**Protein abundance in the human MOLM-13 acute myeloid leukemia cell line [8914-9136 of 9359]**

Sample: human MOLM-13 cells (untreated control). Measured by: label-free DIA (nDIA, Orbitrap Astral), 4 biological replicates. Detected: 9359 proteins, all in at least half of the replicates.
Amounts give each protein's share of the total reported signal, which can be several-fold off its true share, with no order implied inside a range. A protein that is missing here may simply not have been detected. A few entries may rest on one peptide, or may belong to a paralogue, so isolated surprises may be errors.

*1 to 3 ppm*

| gene name | accession | protein name |
| --- | --- | --- |
| AGT | P01019 | Angiotensinogen |
| AJUBA | Q96IF1 | LIM domain-containing protein ajuba |
| ANKRD13C | Q8N6S4 | Ankyrin repeat domain-containing protein 13C |
| ANKRD40 | Q6AI12 | Ankyrin repeat domain-containing protein 40 |
| ANO8 | Q9HCE9 | Anoctamin-8 |
| APOL6 | Q9BWW8 | Apolipoprotein L6 |
| ATF7IP2 | Q5U623 | Activating transcription factor 7-interacting protein 2 |
| BAHCC1 | Q9P281 | BAH and coiled-coil domain-containing protein 1 |
| BHMT | Q93088 | Betaine--homocysteine S-methyltransferase 1 |
| BMPR2 | Q13873 | Bone morphogenetic protein receptor type-2 |
| C14orf93 | Q9H972 | Uncharacterized protein C14orf93 |
| C1orf159 | Q96HA4 | Uncharacterized protein C1orf159 |
| C3orf33 | Q6P1S2 | Protein C3orf33 |
| C4orf46 | Q504U0 | Renal cancer differentiation gene 1 protein |
| CCDC14 | Q49A88 | Coiled-coil domain-containing protein 14 |
| CCDC146 | Q8IYE0 | Coiled-coil domain-containing protein 146 |
| CCDC34 | Q96HJ3 | Coiled-coil domain-containing protein 34 |
| CCDC82 | Q8N4S0 | Coiled-coil domain-containing protein 82 |
| CCR9 | P51686 | C-C chemokine receptor type 9 |
| CD302 | Q8IX05 | CD302 antigen |
| CEP164 | Q9UPV0 | Centrosomal protein of 164 kDa |
| CERK | Q8TCT0 | Ceramide kinase |
| CFAP97 | Q9P2B7 | Cilia- and flagella-associated protein 97 |
| CNR2 | P34972 | Cannabinoid receptor 2 |
| CPEB4 | Q17RY0 | Cytoplasmic polyadenylation element-binding protein 4 |
| CYB5D2 | Q8WUJ1 | Neuferricin |
| DAPK1 | P53355 | Death-associated protein kinase 1 |
| DBP | Q10586 | D site-binding protein |
| DCLRE1A | Q6PJP8 | DNA cross-link repair 1A protein |
| DERL3 | Q96Q80 | Derlin-3 |
| DET1 | Q7L5Y6 | DET1 homolog |
| DGCR6 | Q14129 | Protein DGCR6 |
| DLX5 | P56178 | Homeobox protein DLX-5 |
| DUS4L | O95620 | tRNA-dihydrouridine(20a/20b) synthase [NAD(P)+]-like |
| DUSP14 | O95147 | Dual specificity protein phosphatase 14 |
| DYNLT3 | P51808 | Dynein light chain Tctex-type 3 |
| E4F1 | Q66K89 | Transcription factor E4F1 |
| EEIG2 | Q5T8I3 | EEIG family member 2 |
| EFCAB2 | Q5VUJ9 | Dynein regulatory complex protein 8 |
| EIF4E3 | Q8N5X7 | Eukaryotic translation initiation factor 4E type 3 |
| ELF4 | Q99607 | ETS-related transcription factor Elf-4 |
| ENOX2 | Q16206 | Ecto-NOX disulfide-thiol exchanger 2 |
| ETV5 | P41161 | ETS translocation variant 5 |
| FAAP24 | Q9BTP7 | Fanconi anemia core complex-associated protein 24 |
| FAM151B | Q6UXP7 | Protein FAM151B |
| FAM174A | Q8TBP5 | Membrane protein FAM174A |
| FAM193B | Q96PV7 | Protein FAM193B |
| FANCC | Q00597 | Fanconi anemia group C protein |
| FANCM | Q8IYD8 | Fanconi anemia group M protein |
| FBXL14 | Q8N1E6 | F-box/LRR-repeat protein 14 |
| FBXL2 | Q9UKC9 | F-box/LRR-repeat protein 2 |
| FBXO32 | Q969P5 | F-box only protein 32 |
| FBXW8 | Q8N3Y1 | F-box/WD repeat-containing protein 8 |
| FCGR2B | P31994 | Low affinity immunoglobulin gamma Fc region receptor II-b |
| FDXACB1 | Q9BRP7 | Ferredoxin-fold anticodon-binding domain-containing protein 1 |
| FER | P16591 | Tyrosine-protein kinase Fer |
| FGL2 | Q14314 | Fibroleukin |
| FMO4 | P31512 | Dimethylaniline monooxygenase [N-oxide-forming] 4 |
| FMO5 | P49326 | Flavin-containing monooxygenase 5 |
| GIMAP5 | Q96F15 | GTPase IMAP family member 5 |
| GLI4 | P10075 | Zinc finger protein GLI4 |
| GLYCTK | Q8IVS8 | Glycerate kinase |
| GMCL1 | Q96IK5 | Germ cell-less protein-like 1 |
| GPATCH2L | Q9NWQ4 | G patch domain-containing protein 2-like |
| GRAMD1C | Q8IYS0 | Protein Aster-C |
| GSTM1 | P09488 | Glutathione S-transferase Mu 1 |
| GTDC1 | Q4AE62 | tRNA-queuosine alpha-mannosyltransferase |
| GTF2H2C | Q6P1K8 | General transcription factor IIH subunit 2-like protein |
| GXYLT2 | A0PJZ3 | Glucoside xylosyltransferase 2 |
| HBP1 | O60381 | HMG box-containing protein 1 |
| HELQ | Q8TDG4 | Helicase POLQ-like |
| HIPK3 | Q9H422 | Homeodomain-interacting protein kinase 3 |
| HLX | Q14774 | H2.0-like homeobox protein |
| HMX2 | A2RU54 | Homeobox protein HMX2 |
| IER2 | Q9BTL4 | Immediate early response gene 2 protein |
| IKZF4 | Q9H2S9 | Zinc finger protein Eos |
| ITPRIPL1 | Q6GPH6 | Inositol 1,4,5-trisphosphate receptor-interacting protein-like 1 |
| JAG2 | Q9Y219 | Protein jagged-2 |
| KCNA3 | P22001 | Potassium voltage-gated channel subfamily A member 3 |
| KIAA0232 | Q92628 | Uncharacterized protein KIAA0232 |
| KMT5A | Q9NQR1 | N-lysine methyltransferase KMT5A |
| KRT82 | Q9NSB4 | Keratin, type II cuticular Hb2 |
| LGR4 | Q9BXB1 | Leucine-rich repeat-containing G-protein coupled receptor 4 |
| LINS1 | Q8NG48 | Protein Lines homolog 1 |
| LMO4 | P61968 | LIM domain transcription factor LMO4 |
| LTO1 | Q8WV07 | Protein LTO1 homolog |
| LYL1 | P12980 | Protein lyl-1 |
| MAGEB2 | O15479 | Melanoma-associated antigen B2 |
| MANBAL | Q9NQG1 | Protein MANBAL |
| MEFV | O15553 | Pyrin |
| MEIOC | A2RUB1 | Meiosis-specific coiled-coil domain-containing protein MEIOC |
| MIEF2 | Q96C03 | Mitochondrial dynamics protein MID49 |
| MIER2 | Q8N344 | Mesoderm induction early response protein 2 |
| MITF | O75030 | Microphthalmia-associated transcription factor |
| MKS1 | Q9NXB0 | Tectonic-like complex member MKS1 |
| MLXIPL | Q9NP71 | Carbohydrate-responsive element-binding protein |
| MMRN1 | Q13201 | Multimerin-1 |
| MSI1 | O43347 | RNA-binding protein Musashi homolog 1 |
| MST1 | P26927 | Hepatocyte growth factor-like protein |
| MT2A | P02795 | Metallothionein-2 |
| MXRA7 | P84157 | Matrix-remodeling-associated protein 7 |
| MYNN | Q9NPC7 | Myoneurin |
| NAT9 | Q9BTE0 | Alpha/beta-tubulin-N-acetyltransferase 9 |
| NEB | P20929 | Nebulin |
| NINJ1 | Q92982 | Ninjurin-1 |
| NIPAL3 | Q6P499 | NIPA-like protein 3 |
| NTSR1 | P30989 | Neurotensin receptor type 1 |
| ORAI3 | Q9BRQ5 | Protein orai-3 |
| PAGR1 | Q9BTK6 | PAXIP1-associated glutamate-rich protein 1 |
| PHF11 | Q9UIL8 | PHD finger protein 11 |
| PHTF2 | Q8N3S3 | Protein PHTF2 |
| PIGW | Q7Z7B1 | Glucosaminyl-phosphatidylinositol-acyltransferase PIGW |
| PIWIL4 | Q7Z3Z4 | Piwi-like protein 4 |
| PMAIP1 | Q13794 | Phorbol-12-myristate-13-acetate-induced protein 1 |
| POC1B | Q8TC44 | POC1 centriolar protein homolog B |
| PODN | Q7Z5L7 | Podocan |
| PPM1E | Q8WY54 | Protein phosphatase 1E |
| PPRC1 | Q5VV67 | Peroxisome proliferator-activated receptor gamma coactivator-related protein 1 |
| PRR5L | Q6MZQ0 | Proline-rich protein 5-like |
| PSENEN | Q9NZ42 | Gamma-secretase subunit PEN-2 |
| PTP4A3 | O75365 | Protein tyrosine phosphatase type IVA 3 |
| PTPRO | Q16827 | Receptor-type tyrosine-protein phosphatase O |
| RASSF7 | Q02833 | Ras association domain-containing protein 7 |
| RBAK | Q9NYW8 | RB-associated KRAB zinc finger protein |
| RBM48 | Q5RL73 | RNA-binding protein 48 |
| RELT | Q969Z4 | Tumor necrosis factor receptor superfamily member 19L |
| RFFL | Q8WZ73 | E3 ubiquitin-protein ligase rififylin |
| RMND5B | Q96G75 | E3 ubiquitin-protein transferase RMND5B |
| RNF11 | Q9Y3C5 | RING finger protein 11 |
| RNF141 | Q8WVD5 | RING finger protein 141 |
| RNF146 | Q9NTX7 | E3 ubiquitin-protein ligase RNF146 |
| RNF166 | Q96A37 | E3 ubiquitin-protein ligase RNF166 |
| RUSC2 | Q8N2Y8 | AP-4 complex accessory subunit RUSC2 |
| RXFP1 | Q9HBX9 | Relaxin receptor 1 |
| S100PBP | Q96BU1 | S100P-binding protein |
| SAMD13 | Q5VXD3 | Sterile alpha motif domain-containing protein 13 |
| SCAND1 | P57086 | SCAN domain-containing protein 1 |
| SCUBE1 | Q8IWY4 | Signal peptide, CUB and EGF-like domain-containing protein 1 |
| SKIDA1 | Q1XH10 | SKI/DACH domain-containing protein 1 |
| SKIL | P12757 | Ski-like protein |
| SLC19A2 | O60779 | Thiamine transporter 1 |
| SLC25A42 | Q86VD7 | Mitochondrial coenzyme A transporter SLC25A42 |
| SLC2A13 | Q96QE2 | Proton myo-inositol cotransporter |
| SLC35F1 | Q5T1Q4 | Solute carrier family 35 member F1 |
| SLC45A4 | Q5BKX6 | Solute carrier family 45 member 4 |
| SLC46A1 | Q96NT5 | Proton-coupled folate transporter |
| SLC9B2 | Q86UD5 | Sodium/hydrogen exchanger 9B2 |
| SLCO4C1 | Q6ZQN7 | Solute carrier organic anion transporter family member 4C1 |
| SLX1A | Q9BQ83 | Structure-specific endonuclease subunit SLX1 |
| SNRPG | P62308 | Small nuclear ribonucleoprotein G |
| SP4 | Q02446 | Transcription factor Sp4 |
| SPHK1 | Q9NYA1 | Sphingosine kinase 1 |
| SPRY1 | O43609 | Protein sprouty homolog 1 |
| SSR2 | P43308 | Translocon-associated protein subunit beta |
| SUSD6 | Q92537 | Sushi domain-containing protein 6 |
| TAF4B | Q92750 | Transcription initiation factor TFIID subunit 4B |
| TBC1D12 | O60347 | TBC1 domain family member 12 |
| TFR2 | Q9UP52 | Transferrin receptor protein 2 |
| TLR6 | Q9Y2C9 | Toll-like receptor 6 |
| TMEM129 | A0AVI4 | E3 ubiquitin-protein ligase TM129 |
| TMEM170A | Q8WVE7 | Transmembrane protein 170A |
| TMEM231 | Q9H6L2 | Transmembrane protein 231 |
| TNFSF10 | P50591 | Tumor necrosis factor ligand superfamily member 10 |
| TRAF4 | Q9BUZ4 | TNF receptor-associated factor 4 |
| TRAIP | Q9BWF2 | E3 ubiquitin-protein ligase TRAIP |
| TRAPPC14 | Q8WVR3 | Trafficking protein particle complex subunit 14 |
| TRIM37 | O94972 | E3 ubiquitin-protein ligase TRIM37 |
| TRIM39 | Q9HCM9 | E3 ubiquitin-protein ligase TRIM39 |
| TRIM68 | Q6AZZ1 | E3 ubiquitin-protein ligase TRIM68 |
| TTC32 | Q5I0X7 | Tetratricopeptide repeat protein 32 |
| TULP4 | Q9NRJ4 | Tubby-related protein 4 |
| TXLNGY | Q9BZA5 | Putative gamma-taxilin 2 |
| UBALD2 | Q8IYN6 | UBA-like domain-containing protein 2 |
| UPK3A | O75631 | Uroplakin-3a |
| VILL | O15195 | Villin-like protein |
| XKR8 | Q9H6D3 | XK-related protein 8 |
| XRCC2 | O43543 | DNA repair protein XRCC2 |
| ZBTB39 | O15060 | Zinc finger and BTB domain-containing protein 39 |
| ZBTB45 | Q96K62 | Zinc finger and BTB domain-containing protein 45 |
| ZBTB5 | O15062 | Zinc finger and BTB domain-containing protein 5 |
| ZDHHC16 | Q969W1 | Palmitoyltransferase ZDHHC16 |
| ZFAT | Q9P243 | Zinc finger protein ZFAT |
| ZFP3 | Q96NJ6 | Zinc finger protein 3 homolog |
| ZFP64 | Q9NTW7 | Zinc finger protein 64 |
| ZFP92 | A6NM28 | Zinc finger protein 92 homolog |
| ZFX | P17010 | Zinc finger X-chromosomal protein |
| ZNF160 | Q9HCG1 | Zinc finger protein 160 |
| ZNF189 | O75820 | Zinc finger protein 189 |
| ZNF224 | Q9NZL3 | Zinc finger protein 224 |
| ZNF227 | Q86WZ6 | Zinc finger protein 227 |
| ZNF236 | Q9UL36 | Zinc finger protein 236 |
| ZNF263 | O14978 | Zinc finger protein 263 |
| ZNF275 | Q9NSD4 | Zinc finger protein 275 |
| ZNF276 | Q8N554 | Zinc finger protein 276 |
| ZNF28 | P17035 | Zinc finger protein 28 |
| ZNF350 | Q9GZX5 | Zinc finger protein 350 |
| ZNF367 | Q7RTV3 | Zinc finger protein 367 |
| ZNF397 | Q8NF99 | Zinc finger protein 397 |
| ZNF420 | Q8TAQ5 | Zinc finger protein 420 |
| ZNF445 | P59923 | Zinc finger protein 445 |
| ZNF45 | Q02386 | Zinc finger protein 45 |
| ZNF460 | Q14592 | Zinc finger protein 460 |
| ZNF490 | Q9ULM2 | Zinc finger protein 490 |
| ZNF548 | Q8NEK5 | Zinc finger protein 548 |
| ZNF551 | Q7Z340 | Zinc finger protein 551 |
| ZNF557 | Q8N988 | Zinc finger protein 557 |
| ZNF566 | Q969W8 | Zinc finger protein 566 |
| ZNF623 | O75123 | Zinc finger protein 623 |
| ZNF624 | Q9P2J8 | Zinc finger protein 624 |
| ZNF628 | Q5EBL2 | Zinc finger protein 628 |
| ZNF653 | Q96CK0 | Zinc finger protein 653 |
| ZNF669 | Q96BR6 | Zinc finger protein 669 |
| ZNF708 | P17019 | Zinc finger protein 708 |
| ZNF766 | Q5HY98 | Zinc finger protein 766 |
| ZNF77 | Q15935 | Zinc finger protein 77 |
| ZNF784 | Q8NCA9 | Zinc finger protein 784 |
| ZNF808 | Q8N4W9 | Zinc finger protein 808 |
| ZNRF1 | Q8ND25 | E3 ubiquitin-protein ligase ZNRF1 |
| ZRANB3 | Q5FWF4 | DNA annealing helicase and endonuclease ZRANB3 |
| ZSCAN5A | Q9BUG6 | Zinc finger and SCAN domain-containing protein 5A |
| ZXDB | P98169 | Zinc finger X-linked protein ZXDB |

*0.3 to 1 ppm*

| gene name | accession | description |
| --- | --- | --- |
| AOC1 | P19801 | Diamine oxidase [copper-containing] |
| LYSET | Q8N6I4 | Lysosomal enzyme trafficking factor |